TEX11, Testis-expressed protein 11, Homo sapiens

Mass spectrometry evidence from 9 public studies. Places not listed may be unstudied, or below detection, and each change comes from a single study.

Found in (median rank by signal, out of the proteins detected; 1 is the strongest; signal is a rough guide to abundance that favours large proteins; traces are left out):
testis; rank 1100 of 5700 (1 study)
sperm; rank 1800 of 5000 (5 studies, 1300 to 2200)

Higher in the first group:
day 60 vs day 5 of maturation, cTnC D65A mutant [human iPSC-derived cardiomyocytes]: quantified only in D65A day 60 flat (n=3)
500 nM decitabine vs untreated [human SKOV3-IP1 ovarian cancer cells]: quantified only in decitabine (n=3)
2% DMSO vs N2B27 medium without DMSO [human naive pluripotent stem cells differentiated in 2D culture toward trophectoderm]: 1.6×